# RAD23A, RAD23 homolog A, nucleotide excision repair protein in Chlorocebus sabaeus

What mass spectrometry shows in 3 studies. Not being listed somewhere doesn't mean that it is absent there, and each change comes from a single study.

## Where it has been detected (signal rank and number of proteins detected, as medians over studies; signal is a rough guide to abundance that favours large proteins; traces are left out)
- Vero E6 cells (Chlorocebus sabaeus with Severe acute respiratory syndrome coronavirus 2) — no. 1200 of 5200 (2 studies, 1000 to 1400)
- Vero E6 cells — no. 1600 of 5100 (2 studies, 1400 to 1700)
- COS-7 cells — no. 2900 of 7900 (1 study)